## ERVK3-1 – Endogenous retrovirus group K3 member 1 in Homo sapiens [B3KNS4]

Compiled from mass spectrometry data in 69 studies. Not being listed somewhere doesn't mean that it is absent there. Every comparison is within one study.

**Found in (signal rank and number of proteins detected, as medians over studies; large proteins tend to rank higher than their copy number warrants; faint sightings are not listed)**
RC-K8 cells  #2300 of 7800 (1 study)
MD55A3 cells  #2500 of 7700 (1 study)
SW480 cells  #2700 of 8800 (2 studies, 2100 to 3300)
K562 cells  #2400 of 6500 (6 studies, 820 to 3200)
SW1990 cells  #2600 of 7000 (1 study)
Huh7 cells (Homo sapiens with Severe acute respiratory syndrome coronavirus 2)  #2100 of 4200 (1 study)
SK-N-SH cells (Homo sapiens with Severe acute respiratory syndrome coronavirus 2)  #2300 of 4600 (1 study)
A375R cells  #2600 of 5600 (1 study)
A549 cells (Homo sapiens with Severe acute respiratory syndrome coronavirus 2)  #2300 of 4100 (2 studies)
HK-2 cells (Homo sapiens with Severe acute respiratory syndrome coronavirus 2)  #2400 of 4300 (1 study)
Panc 10.05 cells  #2900 of 5500 (1 study)
HUVEC-CS cells  #3100 of 5900 (1 study)
Flp-In 293 cells  #3500 of 7700 (1 study)
HT-29 cells  #3600 of 7500 (3 studies, 2500 to 5500)
HEK293 cells  #3500 of 7000 (6 studies, 2100 to 5300)
SW620 cells  #3600 of 7200 (1 study)
RKO cells  #3600 of 7000 (3 studies, 2900 to 4900)
OV81.2 cells  #3600 of 7200 (1 study)
HEK293T cells  #3300 of 5700 (8 studies, middle half 2300 to 4200)
AC16 cells (Homo sapiens with Severe acute respiratory syndrome coronavirus 2)  #2900 of 4400 (1 study)
NALM-6 cells  #4000 of 8100 (1 study)
HCT116 cells  #3500 of 6300 (4 studies, 3000 to 5000)
HT-1080 cells  #4200 of 8900 (1 study)
Jurkat cells  #4200 of 8800 (2 studies, 4100 to 4200)
OCI-Ly1 cells  #4000 of 7900 (1 study)
HEK293 Flp-In cells  #4100 of 8400 (1 study)
MIA PaCa-2 cells  #3600 of 6100 (1 study)
Caco-2 cells (Homo sapiens with Severe acute respiratory syndrome coronavirus 2)  #3300 of 4900 (1 study)
A549 cells  #4300 of 8200 (3 studies, 3500 to 5000)
U2OS cells  #4400 of 7700 (2 studies, 4100 to 4700)
THP-1 cells  #4300 of 6700 (2 studies, 4200 to 4400)
TIG-3 cells  #4300 of 6700 (1 study)
A375 cells  #4100 of 6200 (5 studies, 2500 to 4600)
PC-3 cells  #4800 of 8300 (2 studies)
iPSC-derived cardiomyocytes  #5000 of 8800 (2 studies, 3400 to 6600)
U-87 MG cells  #4600 of 7400 (1 study)
embryonic stem cells  #4900 of 8100 (2 studies, 3800 to 6000)
HepG2 cells  #5100 of 8400 (2 studies)
LP-1 cells  #5000 of 8100 (1 study)
HMy2.C1R cells  #4900 of 7700 (1 study)
LS1034 cells  #5000 of 7900 (1 study)
JJN-3 cells  #5200 of 8400 (1 study)
induced pluripotent stem cells  #5100 of 7900 (3 studies, 3000 to 6300)
OPM-2 cells  #5500 of 8100 (1 study)
LNCaP cells  #5800 of 8800 (1 study)
HaCaT cells  #5800 of 8400 (1 study)
embryoid bodies  #6300 of 9500 (1 study)

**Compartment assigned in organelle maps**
cytosol  HEK293 cells

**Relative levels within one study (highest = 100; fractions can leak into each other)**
HCC1937 cells 100, MDA-MB-468 cells 56, MDA-MB-231 cells 55, BT-549 cells 54, down to HCC2157 cells 16
SW1990 cells 100, PANC-1 cells 75, Panc 10.05 cells 72, MIA PaCa-2 cells 43, down to AsPC-1 cells 2

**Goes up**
covalent PIN1 inhibitor CL71 vs DMSO, in cultured human cells: 1.4x (n=2)
auxin-induced UPF1 depletion (24 h) vs DMSO, in human HCT116 cells with auxin-inducible degron-tagged UPF1: 1.9x (n=4)
chronic heat stress 39 °C for 1 day vs 37 °C, wild type, in human HEK293T cells: 1.6x (n=3)
abasic-modified miR-34a vs negative control siRNA, in human HEK293T cells: 2.3x (n=5)
MYLIP knockdown vs non-targeting control, in lysosomes isolated by Lyso-IP from human K562 CRISPRi cells (total lysosomal extract): 1.3x (n=3)
palbociclib (24 h) vs DMSO, in human MM.1S multiple myeloma cells: 1.5x (n=2)

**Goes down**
4 Gy ionizing radiation vs unirradiated, both PRDX6 knockdown, in human A549 lung carcinoma cells: 1.6x (n=3)
PRDX6 knockdown vs control siRNA, both with 4 Gy ionizing radiation, in human A549 lung carcinoma cells: 1.5x (n=3)
embryoid body differentiation vs undifferentiated stem cells, in embryoid bodies differentiated from human HS980 embryonic stem cells vs human HS980 embryonic stem cells: 2.4x (n=3)
replicative senescent vs proliferative, both ATP-supplemented, in NP-40-soluble fraction of human IMR90 lung fibroblasts: 1.6x (n=4)
serum starvation (0.01% FBS, 1 day) vs complete medium, in proliferative early-passage human IMR90 lung fibroblasts: 2.2x (n=3)
day 7 of neuronal induction vs undifferentiated iPSCs, in human iPSC-derived cells carrying doxycycline-inducible NGN2, cultured feeder-free: 2.4x (n=3)
day 14 of neuronal induction vs undifferentiated iPSCs, in human iPSC-derived cells carrying doxycycline-inducible NGN2, cultured feeder-free: 1.6x (n=3)

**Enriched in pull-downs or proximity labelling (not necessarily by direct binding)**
GFP-VPS4a pull-down vs GFP control pull-down, in anti-GFP pull-downs from human U2OS cells: quantified only in VPS4a bait (n=3)

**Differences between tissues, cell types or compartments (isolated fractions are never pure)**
membrane/organelle fraction vs cytosol, resting cells, in Homo sapiens CD4+ T cells: 2.2x lower (n=3)
HT-29 cells vs iPSCs, in Homo sapiens: 2.1x higher (n=3)
RKO cells vs iPSCs, in Homo sapiens: 2x higher (n=3)

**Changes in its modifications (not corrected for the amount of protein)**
S37 phosphorylation (B3KNS4): vvDD-IL2 vaccinia virus infection vs mock, in human PANC-1 pancreatic carcinoma cells: 1.9x higher (n=4)